Chlamydomonas reinhardtii CHLRE_04g217550v5 (Eukaryotic translation initiation factor 3 subunit C)

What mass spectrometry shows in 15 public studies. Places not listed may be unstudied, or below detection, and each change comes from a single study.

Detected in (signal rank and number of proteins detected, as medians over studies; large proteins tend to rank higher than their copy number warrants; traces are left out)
- cultured cells | #470 of 2600 (12 studies, middle half 270 to 680)

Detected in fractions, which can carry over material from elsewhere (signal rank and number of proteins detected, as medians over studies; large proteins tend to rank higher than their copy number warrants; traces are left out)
- cultured cells, membranes | #51 of 1800 (1 study)
- cultured cells, thylakoids | #200 of 2200 (1 study)
- cultured cells, extracellular vesicles | #320 of 1400 (1 study)

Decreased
- very low CO2 (24 h) vs high CO2, in CP12 deletion mutant — Chlamydomonas reinhardtii CC-4349 cells grown photoautotrophically — 1.5× (n=6)